TMEM25, Transmembrane protein 25 in Homo sapiens

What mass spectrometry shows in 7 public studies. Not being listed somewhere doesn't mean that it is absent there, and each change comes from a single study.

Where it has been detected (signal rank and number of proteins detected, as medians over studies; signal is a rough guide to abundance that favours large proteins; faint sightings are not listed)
cerebrospinal fluid — rank 740 of 1400 (4 studies, 280 to 1000)
urine — rank 1200 of 2400 (2 studies, 1200 to 1300)
iPSC-derived dopaminergic neurons — rank 6000 of 8800 (1 study)